== Arabidopsis thaliana ATP synthase subunit beta-3, mitochondrial (At5g08680) [Q9C5A9] ==

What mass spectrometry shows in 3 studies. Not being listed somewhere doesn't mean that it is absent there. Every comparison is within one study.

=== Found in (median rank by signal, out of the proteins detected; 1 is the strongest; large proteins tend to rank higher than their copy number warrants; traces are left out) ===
- leaf epidermis: rank 14 of 3700 (1 study)
- leaf epidermis (Arabidopsis thaliana with Fusarium graminearum): rank 17 of 3600 (1 study)
- whole plant: rank 3400 of 7700 (2 studies, 39 to 6700)